**HDHD5 (Haloacid dehalogenase like hydrolase domain containing 5) in Bos taurus**

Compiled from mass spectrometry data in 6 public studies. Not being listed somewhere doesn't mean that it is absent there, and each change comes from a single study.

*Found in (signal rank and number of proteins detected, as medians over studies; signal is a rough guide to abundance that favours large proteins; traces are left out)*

  submandibular gland [#1100 of 3100 (1 study)]
  kidney [#1700 of 5200 (1 study)]
  sperm [#1100 of 2000 (2 studies, 970 to 1200)]
  granulosa cells [#2200 of 4100 (1 study)]

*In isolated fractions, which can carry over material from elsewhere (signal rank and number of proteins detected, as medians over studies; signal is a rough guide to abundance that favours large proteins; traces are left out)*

  heart, mitochondria [#300 of 3500 (1 study)]